# Protein content of benign human colonic mucosa from colorectal cancer patients [1-432 of 3026]

Benign colonic mucosa was collected away from the tumor during colorectal cancer surgery, stripped of the muscularis propria and frozen. Whole-tissue lysates were digested and analysed by label-free mass spectrometry. The tissue served as the matched normal reference for each patient's adenocarcinoma.

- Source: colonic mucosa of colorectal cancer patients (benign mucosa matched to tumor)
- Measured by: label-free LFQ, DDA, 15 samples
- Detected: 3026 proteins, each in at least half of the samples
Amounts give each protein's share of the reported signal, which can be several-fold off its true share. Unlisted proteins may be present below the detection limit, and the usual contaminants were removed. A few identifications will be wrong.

1. Albumin (ALB) [130000 ppm]
2. Hemoglobin subunit alpha (HBA1) [58000 ppm]
3. Actin, gamma-enteric smooth muscle (ACTG2) [54000 ppm]
4. Hemoglobin subunit beta (HBB) [48000 ppm]
5. Myosin-11 (MYH11) [35000 ppm]
6. Filamin-A (FLNA) [24000 ppm]
7. Actin, cytoplasmic 2 (ACTG1) [19000 ppm]
8. Desmin (DES) [15000 ppm]
9. Transgelin (TAGLN) [11000 ppm]
10. Glyceraldehyde-3-phosphate dehydrogenase (GAPDH) [9000 ppm]
11. Tropomyosin 1 (TPM1) [8800 ppm]
12. Vimentin (VIM) [8300 ppm]
13. Keratin, type II cytoskeletal 8 (KRT8) [8100 ppm]
14. Transferrin, isoform CRA_c (TF) [7800 ppm]
15. Creatine kinase B-type (CKB) [6900 ppm]
16. Immunoglobulin heavy constant gamma 1 (IGHG1) [6400 ppm]
17. Calponin-1 (CNN1) [6300 ppm]
18. Alpha-actinin-1 (ACTN1) [6200 ppm]
19. Myosin light polypeptide 6 (MYL6) [6200 ppm]
20. Immunoglobulin heavy constant alpha 1 (IGHA1) [5900 ppm]
21. Elongation factor 1-alpha 1 (EEF1A1) [5700 ppm]
22. Histone H2A type 1-J (H2AC14/H2AC12) [5500 ppm]
23. Tubulin beta-4B chain (TUBB4B) [5300 ppm]
24. Protein S100-A6 (S100A6) [4900 ppm]
25. Serpin family A member 1 (SERPINA1) [4900 ppm]
26. Collagen alpha-3(VI) chain (COL6A3) [4800 ppm]
27. Tropomyosin beta chain (TPM2) [4700 ppm]
28. Annexin A2 (ANXA2/ANXA2P2) [4700 ppm]
29. Tubulin alpha-1B chain (TUBA1B) [4600 ppm]
30. ATP synthase F(1) complex subunit beta, mitochondrial (ATP5F1B) [4400 ppm]
31. IgGFc-binding protein (FCGBP) [4400 ppm]
32. IGK@ protein (IGK@) [4300 ppm]
33. Histone H2B type 2-E (H2BC21/H2BC3/H2BC17/…) [4200 ppm]
34. Myosin-9 (MYH9) [4100 ppm]
35. Neuroblast differentiation-associated protein AHNAK (AHNAK) [4100 ppm]
36. Cofilin-1 (CFL1) [4100 ppm]
37. Talin-1 (TLN1) [3900 ppm]
38. Vinculin (VCL) [3400 ppm]
39. Mimecan (OGN) [3300 ppm]
40. Methanethiol oxidase (SELENBP1) [3200 ppm]
41. Lumican (LUM) [3200 ppm]
42. Alpha-enolase (ENO1) [3100 ppm]
43. Apolipoprotein A-I (APOA1) [3000 ppm]
44. Myosin regulatory light polypeptide 9 (MYL9) [2900 ppm]
45. cDNA FLJ60424, highly similar to Junction plakoglobin (B4DE59) [2900 ppm]
46. Galectin-4 (LGALS4) [2900 ppm]
47. Alpha-actinin-4 (ACTN4) [2900 ppm]
48. Profilin-1 (PFN1) [2800 ppm]
49. ATP synthase F(1) complex subunit alpha, mitochondrial (ATP5F1A) [2800 ppm]
50. Triosephosphate isomerase (TPI1) [2800 ppm]
51. Pyruvate kinase PKM (PKM) [2700 ppm]
52. Carbonic anhydrase 1 (CA1) [2600 ppm]
53. Alpha-2-macroglobulin (A2M) [2600 ppm]
54. Collagen alpha-1(XIV) chain (COL14A1) [2500 ppm]
55. Gelsolin (GSN) [2500 ppm]
56. Keratin, type I cytoskeletal 18 (KRT18) [2500 ppm]
57. IGL@ protein (IGL@) [2500 ppm]
58. Mucin 2, oligomeric mucus/gel-forming (MUC2) [2400 ppm]
59. Clathrin heavy chain 1 (CLTC) [2400 ppm]
60. Fructose-bisphosphate aldolase A (ALDOA) [2300 ppm]
61. Complement C3 (C3) [2300 ppm]
62. Fibrinogen gamma chain (FGG) [2300 ppm]
63. Prelamin-A/C (LMNA) [2200 ppm]
64. Filamin-C (FLNC) [2200 ppm]
65. Haptoglobin (HP) [2200 ppm]
66. Heat shock protein beta-1 (HSPB1) [2200 ppm]
67. Peroxiredoxin-2 (PRDX2) [2200 ppm]
68. 14-3-3 protein zeta/delta (YWHAZ) [2100 ppm]
69. Plectin (PLEC) [2100 ppm]
70. Synemin (SYNM) [2100 ppm]
71. Elongation factor 2 (EEF2) [2100 ppm]
72. Galectin-1 (LGALS1) [2000 ppm]
73. Cysteine and glycine-rich protein 1 (CSRP1) [2000 ppm]
74. Protein disulfide-isomerase A3 (PDIA3) [2000 ppm]
75. 14-3-3 protein epsilon (YWHAE) [1900 ppm]
76. Major vault protein (MVP) [1900 ppm]
77. Hemopexin (HPX) [1900 ppm]
78. 60 kDa heat shock protein, mitochondrial (HSPD1) [1900 ppm]
79. Filamin-B (FLNB) [1800 ppm]
80. Calmodulin-3 (CALM3/CALM2/CALM1) [1800 ppm]
81. Peptidyl-prolyl cis-trans isomerase A (PPIA) [1800 ppm]
82. Fatty acid-binding protein, liver (FABP1) [1800 ppm]
83. Heat shock 70 kDa protein 1B (HSPA1B/HSPA1A) [1800 ppm]
84. Carbonic anhydrase 2 (CA2) [1800 ppm]
85. Endoplasmin (HSP90B1) [1800 ppm]
86. All-trans-retinol dehydrogenase [NAD(+)] ADH1B (ADH1B) [1800 ppm]
87. Basement membrane-specific heparan sulfate proteoglycan core protein (HSPG2) [1800 ppm]
88. L-lactate dehydrogenase A chain (LDHA) [1700 ppm]
89. Spectrin alpha chain, non-erythrocytic 1 (SPTAN1) [1700 ppm]
90. Decorin (DCN) [1700 ppm]
91. Keratin, type I cytoskeletal 20 (KRT20) [1700 ppm, detected in 14 of 15]
92. Heat shock cognate 71 kDa protein (HSPA8) [1600 ppm]
93. Calreticulin (CALR) [1600 ppm]
94. Anterior gradient protein 2 homolog (AGR2) [1600 ppm]
95. Fibrinogen beta chain (FGB) [1600 ppm]
96. Chondroitin sulfate proteoglycan 4 (CSPG4) [1500 ppm, detected in 13 of 15]
97. Malate dehydrogenase, mitochondrial (MDH2) [1400 ppm]
98. Calcium-activated chloride channel regulator 1 (CLCA1) [1400 ppm, detected in 14 of 15]
99. Glutathione S-transferase P (GSTP1) [1400 ppm]
100. Cadherin-17 (CDH17) [1400 ppm, detected in 13 of 15]
101. Annexin A5 (ANXA5) [1400 ppm]
102. Caldesmon (CALD1) [1400 ppm]
103. Ras GTPase-activating-like protein IQGAP1 (IQGAP1) [1400 ppm]
104. Aldehyde dehydrogenase 1A1 (ALDH1A1) [1400 ppm]
105. Phosphoglycerate kinase 1 (PGK1) [1300 ppm]
106. Hemoglobin subunit delta (HBD) [1300 ppm]
107. Spectrin beta chain, non-erythrocytic 1 (SPTBN1) [1300 ppm]
108. Transgelin-2 (TAGLN2) [1300 ppm]
109. Fibrinogen alpha chain (FGA) [1300 ppm]
110. Peroxiredoxin-6 (PRDX6) [1300 ppm]
111. Adenylyl cyclase-associated protein 1 (CAP1) [1300 ppm]
112. Four and a half LIM domains protein 1 (FHL1) [1300 ppm]
113. Heat shock protein beta-6 (HSPB6) [1300 ppm]
114. Lipoma-preferred partner (LPP) [1300 ppm]
115. Myosin light chain kinase, smooth muscle (MYLK) [1200 ppm]
116. Collagen alpha-1(VI) chain (COL6A1) [1200 ppm]
117. Heat shock protein HSP 90-beta (HSP90AB1) [1200 ppm]
118. Cytoplasmic dynein 1 heavy chain 1 (DYNC1H1) [1200 ppm]
119. Heterogeneous nuclear ribonucleoproteins A2/B1 (HNRNPA2B1) [1200 ppm]
120. Transketolase (TKT) [1200 ppm]
121. Ig-like domain-containing protein (DKFZp686E23209) [1200 ppm]
122. Beta-actin-like protein 2 (ACTBL2) [1100 ppm, detected in 8 of 15]
123. Galectin-3 (LGALS3) [1100 ppm]
124. Ceruloplasmin (CP) [1100 ppm]
125. EH domain-containing protein 2 (EHD2) [1100 ppm]
126. Endoplasmic reticulum chaperone BiP (HSPA5) [1100 ppm]
127. Trifunctional enzyme subunit alpha, mitochondrial (HADHA) [1100 ppm]
128. Ubiquitin-like modifier-activating enzyme 1 (UBA1) [1100 ppm]
129. Cathepsin D (CTSD) [1100 ppm]
130. Heterogeneous nuclear ribonucleoprotein K (HNRNPK) [1000 ppm]
131. Periostin (POSTN) [1000 ppm]
132. UDP-glucose 6-dehydrogenase (UGDH) [1000 ppm]
133. Superoxide dismutase [Cu-Zn] (SOD1) [1000 ppm]
134. Alpha-1-acid glycoprotein 1 (ORM1) [990 ppm]
135. Fibronectin (FN1) [990 ppm]
136. Phosphoglycerate mutase 1 (PGAM1) [980 ppm]
137. Tropomyosin alpha-3 chain (TPM3) [970 ppm]
138. Rab GDP dissociation inhibitor beta (GDI2) [970 ppm]
139. Tubulin beta-8 chain (TUBB8/TUBB8B) [960 ppm]
140. Glucose-6-phosphate isomerase (GPI) [950 ppm]
141. Complement C4-B (C4B) [940 ppm]
142. Myosin-14 (MYH14) [930 ppm, detected in 14 of 15]
143. L-lactate dehydrogenase B chain (LDHB) [930 ppm]
144. Transitional endoplasmic reticulum ATPase (VCP) [920 ppm]
145. Moesin (MSN) [920 ppm]
146. Elongation factor Tu, mitochondrial (TUFM) [920 ppm]
147. Alcohol dehydrogenase 1C (ADH1C) [910 ppm, detected in 14 of 15]
148. Protein disulfide-isomerase (P4HB) [900 ppm]
149. Neutral alpha-glucosidase AB (GANAB) [900 ppm]
150. Peroxiredoxin-1 (PRDX1) [890 ppm]
151. Peroxiredoxin-5, mitochondrial (PRDX5) [890 ppm]
152. Protein disulfide-isomerase A6 (PDIA6) [890 ppm]
153. Hydroxymethylglutaryl-CoA synthase, mitochondrial (HMGCS2) [890 ppm, detected in 14 of 15]
154. Aconitate hydratase, mitochondrial (ACO2) [890 ppm]
155. Annexin A1 (ANXA1) [880 ppm]
156. 14-3-3 protein beta/alpha (YWHAB) [880 ppm]
157. Transforming growth factor-beta-induced protein ig-h3 (TGFBI) [870 ppm]
158. Apolipoprotein A-II (APOA2) [860 ppm]
159. Tubulin beta chain (TUBB) [860 ppm]
160. Vitamin D-binding protein (GC) [860 ppm]
161. WD repeat-containing protein 1 (WDR1) [840 ppm]
162. Desmoplakin (DSP) [840 ppm, detected in 12 of 15]
163. Parkinson disease protein 7 (PARK7) [840 ppm]
164. Thymosin beta-4 (TMSB4X) [830 ppm]
165. Serotransferrin (B4E1B2) [820 ppm]
166. Sodium/potassium-transporting ATPase subunit alpha-1 (ATP1A1) [810 ppm]
167. Creatine kinase U-type, mitochondrial (CKMT1A) [810 ppm]
168. Ribonuclease inhibitor (RNH1) [810 ppm]
169. Aldehyde dehydrogenase, mitochondrial (ALDH2) [810 ppm]
170. Epiplakin (EPPK1) [810 ppm]
171. Heat shock protein HSP 90-alpha (HSP90AA1) [800 ppm]
172. Plastin-2 (LCP1) [800 ppm]
173. Actin-related protein 3 (ACTR3) [800 ppm]
174. Polypyrimidine tract-binding protein 1 (PTBP1) [790 ppm]
175. Phosphoglucomutase-like protein 5 (PGM5) [790 ppm]
176. Large ribosomal subunit protein P1 (RPLP1) [790 ppm]
177. Citrate synthase, mitochondrial (CS) [780 ppm]
178. Protein S100-A11 (S100A11) [770 ppm]
179. Histone H3.3 (H3-3A/H3-4) [770 ppm]
180. Isocitrate dehydrogenase [NADP] cytoplasmic (IDH1) [750 ppm]
181. Prohibitin 1 (PHB1) [740 ppm]
182. Rho GDP-dissociation inhibitor 1 (ARHGDIA) [730 ppm]
183. Phosphatidylethanolamine-binding protein 1 (PEBP1) [730 ppm]
184. Histone H1.4 (H1-4) [720 ppm]
185. PDZ and LIM domain protein 7 (PDLIM7) [720 ppm]
186. Chloride intracellular channel protein 1 (CLIC1) [710 ppm]
187. X-ray repair cross-complementing protein 5 (XRCC5) [710 ppm]
188. Amine oxidase [copper-containing] 3 (AOC3) [700 ppm]
189. Calpain small subunit 1 (CAPNS1) [700 ppm]
190. Cytochrome c oxidase subunit 5A, mitochondrial (COX5A) [700 ppm]
191. Destrin (DSTN) [690 ppm]
192. Annexin A6 (ANXA6) [690 ppm]
193. Alpha-crystallin B chain (CRYAB) [670 ppm]
194. Unconventional myosin-Ic (MYO1C) [670 ppm]
195. Prolargin (PRELP) [670 ppm]
196. Tryptase alpha/beta-1 (TPSAB1/TPSB2) [660 ppm, detected in 14 of 15]
197. Enoyl-CoA hydratase, mitochondrial (ECHS1) [660 ppm]
198. Persulfide dioxygenase ETHE1, mitochondrial (ETHE1) [660 ppm]
199. 3-ketoacyl-CoA thiolase, mitochondrial (ACAA2) [650 ppm]
200. Hydroxyacyl-coenzyme A dehydrogenase, mitochondrial (HADH) [650 ppm]
201. Isocitrate dehydrogenase [NADP], mitochondrial (IDH2) [650 ppm]
202. Biglycan (BGN) [640 ppm]
203. Malate dehydrogenase, cytoplasmic (MDH1) [640 ppm]
204. Beta-2-microglobulin (B2M) [630 ppm]
205. Thioredoxin domain-containing protein 5 (TXNDC5) [620 ppm]
206. Nucleophosmin (NPM1) [620 ppm]
207. Alcohol dehydrogenase class-3 (ADH5) [620 ppm]
208. Dihydropyrimidinase-related protein 2 (DPYSL2) [620 ppm]
209. Catenin beta-1 (CTNNB1) [620 ppm]
210. Synaptopodin-2 (SYNPO2) [610 ppm]
211. Plastin-1 (PLS1) [610 ppm, detected in 11 of 15]
212. Ubiquitin-conjugating enzyme E2 E1 (UBE2E1) [600 ppm, detected in 14 of 15]
213. Stress-70 protein, mitochondrial (HSPA9) [600 ppm]
214. Leucine-rich PPR motif-containing protein, mitochondrial (LRPPRC) [600 ppm]
215. Histone H4 (H4C1) [600 ppm]
216. Dihydropyrimidinase-related protein 3 (DPYSL3) [600 ppm]
217. 14-3-3 protein gamma (YWHAG) [590 ppm]
218. Small ribosomal subunit protein uS2 (RPSA) [590 ppm]
219. 14-3-3 protein theta (YWHAQ) [590 ppm]
220. Villin-1 (VIL1) [580 ppm, detected in 11 of 15]
221. Alpha-2-HS-glycoprotein (AHSG) [580 ppm]
222. Protein disulfide-isomerase A4 (PDIA4) [580 ppm]
223. Heterogeneous nuclear ribonucleoprotein A1 (HNRNPA1) [580 ppm]
224. Tensin-1 (TNS1) [570 ppm]
225. Alpha-1-acid glycoprotein 2 (ORM2) [570 ppm]
226. UTP--glucose-1-phosphate uridylyltransferase (UGP2) [560 ppm]
227. Importin subunit beta-1 (KPNB1) [550 ppm]
228. Nucleoside diphosphate kinase B (NME2) [540 ppm]
229. Lamin-B1 (LMNB1) [540 ppm]
230. Keratin, type I cytoskeletal 19 (KRT19) [540 ppm, detected in 13 of 15]
231. TNC [540 ppm]
232. Succinate dehydrogenase [ubiquinone] flavoprotein subunit, mitochondrial (SDHA) [530 ppm]
233. Caveolae-associated protein 1 (CAVIN1) [530 ppm]
234. Immunoglobulin heavy constant mu (IGHM) [530 ppm]
235. PDZ and LIM domain protein 1 (PDLIM1) [530 ppm]
236. ADP-ribosylation factor 1 (ARF1) [520 ppm]
237. Ras suppressor protein 1 (RSU1) [520 ppm]
238. Intelectin 1 (ITLN1) [510 ppm, detected in 11 of 15]
239. Fibrillin-1 (FBN1) [510 ppm]
240. Cytochrome c (CYCS) [510 ppm]
241. Sorbin and SH3 domain-containing protein 1 (SORBS1) [500 ppm]
242. Non-selective voltage-gated ion channel VDAC1 (VDAC1) [500 ppm]
243. 14-3-3 protein sigma (SFN) [500 ppm, detected in 13 of 15]
244. Proteasome activator complex subunit 1 (PSME1) [500 ppm]
245. Polymeric immunoglobulin receptor (PIGR) [500 ppm]
246. S-formylglutathione hydrolase (ESD) [500 ppm]
247. Cytochrome c oxidase subunit 2 (COX2) [490 ppm]
248. Secretory carrier-associated membrane protein 1 (SCAMP1) [480 ppm, detected in 13 of 15]
249. Thioredoxin (TXN) [480 ppm]
250. ADP/ATP translocase 2 (SLC25A5) [480 ppm]
251. Ezrin (EZR) [480 ppm]
252. Annexin A4 (ANXA4) [480 ppm]
253. Collagen alpha-2(VI) chain (COL6A2) [470 ppm]
254. Glycogen phosphorylase, brain form (PYGB) [470 ppm]
255. Nucleolin (NCL) [470 ppm]
256. Palladin (PALLD) [470 ppm]
257. Eukaryotic translation initiation factor 5A-1 (EIF5A/EIF5AL1) [470 ppm]
258. T-complex protein 1 subunit beta (CCT2) [470 ppm]
259. Electron transfer flavoprotein subunit alpha, mitochondrial (ETFA) [470 ppm]
260. Acetyl-CoA acetyltransferase, mitochondrial (ACAT1) [460 ppm]
261. Heterogeneous nuclear ribonucleoprotein U (HNRNPU) [460 ppm]
262. Glutathione reductase, mitochondrial (GSR) [460 ppm]
263. Immunoglobulin heavy constant alpha 2 (A2m marker) (IGHA2) [450 ppm]
264. Serine/threonine-protein phosphatase 2A 65 kDa regulatory subunit A alpha isoform (PPP2R1A) [450 ppm]
265. Catenin alpha-1 (CTNNA1) [440 ppm]
266. X-ray repair cross-complementing protein 6 (XRCC6) [440 ppm]
267. Cytosolic non-specific dipeptidase (CNDP2) [440 ppm]
268. Heterogeneous nuclear ribonucleoprotein F (HNRNPF) [440 ppm]
269. Small ribosomal subunit protein RACK1 (RACK1) [430 ppm]
270. Laminin subunit beta-2 (LAMB2) [430 ppm]
271. 6-phosphogluconate dehydrogenase, decarboxylating (PGD) [430 ppm]
272. Calnexin (CANX) [430 ppm]
273. T-complex protein 1 subunit zeta (CCT6A) [430 ppm]
274. Thioredoxin-dependent peroxide reductase, mitochondrial (PRDX3) [430 ppm]
275. Cytochrome b-c1 complex subunit 1, mitochondrial (UQCRC1) [420 ppm]
276. Large ribosomal subunit protein P2 (RPLP2) [420 ppm]
277. Thiosulfate sulfurtransferase (TST) [420 ppm, detected in 13 of 15]
278. Phosphoglucomutase-1 (PGM1) [420 ppm]
279. Dihydrolipoyl dehydrogenase, mitochondrial (DLD) [420 ppm]
280. Tripeptidyl-peptidase 1 (TPP1) [420 ppm]
281. Catalase (CAT) [420 ppm]
282. 3-hydroxyacyl-CoA dehydrogenase type-2 (HSD17B10) [420 ppm]
283. Cytochrome b-c1 complex subunit 2, mitochondrial (UQCRC2) [420 ppm]
284. Exportin-2 (CSE1L) [410 ppm]
285. Prosaposin (PSAP) [410 ppm]
286. T-complex protein 1 subunit epsilon (CCT5) [410 ppm]
287. Fatty acid synthase (FASN) [410 ppm]
288. Proteasome activator complex subunit 2 (PSME2) [410 ppm]
289. Transforming growth factor beta-1-induced transcript 1 protein (TGFB1I1) [410 ppm]
290. Nidogen-1 (NID1) [400 ppm]
291. Laminin subunit gamma-1 (LAMC1) [400 ppm]
292. Calpain-2 catalytic subunit (CAPN2) [400 ppm]
293. Fumarate hydratase, mitochondrial (FH) [400 ppm]
294. Dolichyl-diphosphooligosaccharide--protein glycosyltransferase subunit 2 (RPN2) [400 ppm]
295. Actin-related protein 2/3 complex subunit 2 (ARPC2) [390 ppm]
296. Apolipoprotein B-100 (APOB) [390 ppm]
297. Complement component 1 Q subcomponent-binding protein, mitochondrial (C1QBP) [390 ppm]
298. Superoxide dismutase [Mn], mitochondrial (SOD2) [380 ppm]
299. Coagulation factor XIII A chain (F13A1) [380 ppm]
300. Microfibril-associated glycoprotein 4 (MFAP4) [380 ppm]
301. Cullin-associated NEDD8-dissociated protein 1 (CAND1) [380 ppm]
302. Poly(rC)-binding protein 1 (PCBP1) [380 ppm]
303. Heterogeneous nuclear ribonucleoprotein A3 (HNRNPA3) [380 ppm]
304. Tissue alpha-L-fucosidase (FUCA1) [380 ppm, detected in 13 of 15]
305. Calpain-1 catalytic subunit (CAPN1) [380 ppm]
306. Hypoxia up-regulated protein 1 (HYOU1) [370 ppm]
307. Heterogeneous nuclear ribonucleoprotein L (HNRNPL) [370 ppm]
308. Bifunctional purine biosynthesis protein ATIC (ATIC) [370 ppm]
309. F-actin-capping protein subunit beta (CAPZB) [370 ppm]
310. Very long-chain specific acyl-CoA dehydrogenase, mitochondrial (ACADVL) [370 ppm]
311. Programmed cell death 6-interacting protein (PDCD6IP) [370 ppm]
312. Sulfide:quinone oxidoreductase, mitochondrial (SQOR) [360 ppm]
313. Glutamine--fructose-6-phosphate aminotransferase [isomerizing] 1 (GFPT1) [360 ppm, detected in 14 of 15]
314. Short-chain specific acyl-CoA dehydrogenase, mitochondrial (ACADS) [360 ppm, detected in 14 of 15]
315. UDP-glucose:glycoprotein glucosyltransferase 1 (UGGT1) [360 ppm]
316. Large ribosomal subunit protein uL10 (RPLP0) [360 ppm]
317. Serine/threonine-protein phosphatase PP1-beta catalytic subunit (PPP1CB) [360 ppm]
318. DNA-dependent protein kinase catalytic subunit (PRKDC) [350 ppm]
319. Amine oxidase [flavin-containing] A (MAOA) [350 ppm]
320. Complement factor H (CFH) [350 ppm]
321. Coatomer subunit alpha (COPA) [350 ppm]
322. 11-beta-hydroxysteroid dehydrogenase type 2 (HSD11B2) [350 ppm, detected in 11 of 15]
323. Laminin subunit alpha-4 (LAMA4) [350 ppm]
324. Catenin delta-1 (CTNND1) [350 ppm]
325. Fermitin family homolog 2 (FERMT2) [350 ppm]
326. Septin-7 (SEPTIN7) [350 ppm]
327. Tenascin XB (TNXB) [350 ppm]
328. N-acetylneuraminate-9-phosphate synthase (NANS) [340 ppm]
329. Rho GTPase-activating protein 1 (ARHGAP1) [340 ppm]
330. Tubulin beta-2A chain (TUBB2A) [340 ppm]
331. Inorganic pyrophosphatase (PPA1) [340 ppm]
332. Flavin reductase (NADPH) (BLVRB) [340 ppm]
333. Cyclin-dependent kinase 3 (CDK3) [340 ppm, detected in 13 of 15]
334. Bifunctional glutamate/proline--tRNA ligase (EPRS1) [340 ppm]
335. ATP synthase peripheral stalk subunit d, mitochondrial (ATP5PD) [340 ppm]
336. Peptidyl-prolyl cis-trans isomerase B (PPIB) [340 ppm]
337. Trifunctional enzyme subunit beta, mitochondrial (HADHB) [340 ppm]
338. Cathepsin B (CTSB) [330 ppm]
339. Protein-glutamine gamma-glutamyltransferase 2 (TGM2) [330 ppm]
340. PDZ and LIM domain protein 3 (PDLIM3) [330 ppm]
341. Staphylococcal nuclease domain-containing protein 1 (SND1) [330 ppm]
342. ATP-dependent RNA helicase A (DHX9) [330 ppm]
343. Adenosine 5'-monophosphoramidase HINT1 (HINT1) [330 ppm]
344. Succinate--CoA ligase [GDP-forming] subunit beta, mitochondrial (SUCLG2) [330 ppm]
345. Aspartate aminotransferase, cytoplasmic (GOT1) [330 ppm]
346. Ras GTPase-activating-like protein IQGAP2 (IQGAP2) [330 ppm, detected in 13 of 15]
347. Eukaryotic initiation factor 4A-I (EIF4A1) [330 ppm]
348. Septin-2 (SEPTIN2) [330 ppm]
349. Aldehyde dehydrogenase X, mitochondrial (ALDH1B1) [330 ppm]
350. Heterogeneous nuclear ribonucleoprotein M (HNRNPM) [330 ppm]
351. Smoothelin (SMTN) [330 ppm]
352. Sulfotransferase (ST1A5) [330 ppm, detected in 13 of 15]
353. Integrin beta-1 (ITGB1) [330 ppm]
354. Guanine nucleotide-binding protein G(I)/G(S)/G(T) subunit beta-1 (GNB1) [320 ppm]
355. Junction plakoglobin (JUP) [320 ppm, detected in 13 of 15]
356. Alpha-1-antichymotrypsin (SERPINA3) [320 ppm]
357. Protein SET (SET/SETSIP) [320 ppm]
358. Puromycin-sensitive aminopeptidase (NPEPPS) [320 ppm]
359. Glutathione S-transferase omega-1 (GSTO1) [320 ppm]
360. Fatty acid-binding protein 5 (FABP5) [320 ppm]
361. Adenylate kinase 2, mitochondrial (AK2) [310 ppm]
362. 2-oxoglutarate dehydrogenase complex component E1 (OGDH) [310 ppm]
363. Non-selective voltage-gated ion channel VDAC2 (VDAC2) [310 ppm]
364. Serpin H1 (SERPINH1) [310 ppm]
365. Protein NDRG1 (NDRG1) [310 ppm]
366. Tropomyosin alpha-4 chain (TPM4) [310 ppm]
367. Actin, aortic smooth muscle (ACTA2) [310 ppm]
368. Glutamate dehydrogenase 1, mitochondrial (GLUD1) [310 ppm]
369. NADH-ubiquinone oxidoreductase 75 kDa subunit, mitochondrial (NDUFS1) [310 ppm]
370. T-complex protein 1 subunit alpha (TCP1) [300 ppm]
371. Coronin-1A (CORO1A) [300 ppm]
372. Rho GDP-dissociation inhibitor 2 (ARHGDIB) [300 ppm]
373. Tubulin beta-6 chain (TUBB6) [300 ppm]
374. Zymogen granule membrane protein 16 (ZG16) [300 ppm, detected in 13 of 15]
375. Delta(3,5)-Delta(2,4)-dienoyl-CoA isomerase, mitochondrial (ECH1) [300 ppm]
376. Probable maltase-glucoamylase 2 (MGAM2) [300 ppm, detected in 13 of 15]
377. Trefoil factor 3 (TFF3) [290 ppm, detected in 13 of 15]
378. Complement factor B (CFB) [290 ppm]
379. Cocaine esterase (CES2) [290 ppm, detected in 12 of 15]
380. Coronin-1C (CORO1C) [290 ppm]
381. Coatomer subunit gamma-1 (COPG1) [290 ppm]
382. Carbonyl reductase [NADPH] 1 (CBR1) [290 ppm]
383. Dolichyl-diphosphooligosaccharide--protein glycosyltransferase subunit 1 (RPN1) [290 ppm]
384. ATP synthase peripheral stalk subunit OSCP, mitochondrial (ATP5PO) [290 ppm]
385. Immunoglobulin heavy constant gamma 3 (IGHG3) [290 ppm]
386. Alpha-1B-glycoprotein (A1BG) [290 ppm]
387. Elongation factor 1-gamma (EEF1G) [290 ppm]
388. UMP-CMP kinase (CMPK1) [280 ppm]
389. Galectin-10 (CLC) [280 ppm, detected in 13 of 15]
390. Ubiquitin carboxyl-terminal hydrolase 5 (USP5) [280 ppm]
391. ATP-dependent RNA helicase DDX1 (DDX1) [280 ppm]
392. Cell division control protein 42 homolog (CDC42) [280 ppm]
393. Aldo-keto reductase family 1 member A1 (AKR1A1) [280 ppm]
394. Cytosol aminopeptidase (LAP3) [280 ppm]
395. Ras-related protein Rap-1A (RAP1A) [280 ppm]
396. ATP-dependent 6-phosphofructokinase, liver type (PFKL) [280 ppm]
397. Splicing factor, proline- and glutamine-rich (SFPQ) [270 ppm]
398. Actin-related protein 2 (ACTR2) [270 ppm]
399. Protein-arginine deiminase type-2 (PADI2) [270 ppm, detected in 11 of 15]
400. Cytochrome b-c1 complex subunit Rieske, mitochondrial (UQCRFS1/UQCRFS1P1) [270 ppm]
401. Matrin-3 (MATR3) [270 ppm]
402. Elongation factor 1-delta (EEF1D) [270 ppm]
403. NADH-cytochrome b5 reductase 3 (CYB5R3) [270 ppm]
404. Fibulin-1 (FBLN1) [270 ppm]
405. Cystatin-B (CSTB) [270 ppm]
406. High mobility group protein B1 (HMGB1/HMGB1P1) [270 ppm]
407. Small ribosomal subunit protein eS4, X isoform (RPS4X) [270 ppm]
408. Asporin (ASPN) [270 ppm]
409. Dipeptidyl peptidase 1 (CTSC) [260 ppm]
410. Adenine phosphoribosyltransferase (APRT) [260 ppm]
411. Beta-hexosaminidase subunit beta (HEXB) [260 ppm, detected in 14 of 15]
412. Aldo-keto reductase family 1 member B1 (AKR1B1) [260 ppm]
413. T-complex protein 1 subunit delta (CCT4) [260 ppm]
414. Tryptophan--tRNA ligase, cytoplasmic (WARS1) [260 ppm]
415. Peroxisomal multifunctional enzyme type 2 (HSD17B4) [260 ppm]
416. Myosin regulatory light chain 12B (MYL12B) [260 ppm]
417. Deoxynucleoside triphosphate triphosphohydrolase SAMHD1 (SAMHD1) [260 ppm]
418. Inter-alpha-trypsin inhibitor heavy chain H2 (ITIH2) [250 ppm]
419. Ras-related protein Rab-1B (RAB1B) [250 ppm]
420. Aspartate aminotransferase, mitochondrial (GOT2) [250 ppm]
421. UDP-glucuronosyltransferase 2B17 (UGT2B17/UGT2B15) [250 ppm, detected in 10 of 15]
422. Small ribosomal subunit protein eS7 (RPS7) [250 ppm]
423. T-complex protein 1 subunit eta (CCT7) [250 ppm]
424. Guanine nucleotide-binding protein G(I)/G(S)/G(T) subunit beta-2 (GNB2) [250 ppm]
425. Proteasome subunit alpha type-7 (PSMA7) [250 ppm]
426. Glutamine amidotransferase-like class 1 domain-containing protein 3, mitochondrial (GATD3) [250 ppm]
427. Peptidyl-prolyl cis-trans isomerase FKBP1A (FKBP1A) [250 ppm]
428. Bifunctional 3'-phosphoadenosine 5'-phosphosulfate synthase 2 (PAPSS2) [250 ppm, detected in 11 of 15]
429. Succinate--CoA ligase [ADP/GDP-forming] subunit alpha, mitochondrial (SUCLG1) [250 ppm]
430. ATP synthase F(1) complex subunit delta, mitochondrial (ATP5F1D) [250 ppm]
431. ATP synthase F(1) complex subunit gamma, mitochondrial (ATP5F1C) [250 ppm]
432. Putative hydrolase DDAH2 (DDAH2) [240 ppm]

Plasma and blood proteins (albumin, hemoglobin, transferrin, immunoglobulins) rank among the most abundant, as expected for a vascularised tissue. Smooth muscle proteins such as enteric actin, myosin-11, desmin, calponin and transgelin are also prominent; they likely come from the muscularis mucosae, which stripping does not remove. Epithelial markers including keratin 8, galectin-4 and IgGFc-binding protein (FCGBP) are present but rank below these blood and smooth muscle proteins, so the sample is far from pure epithelium.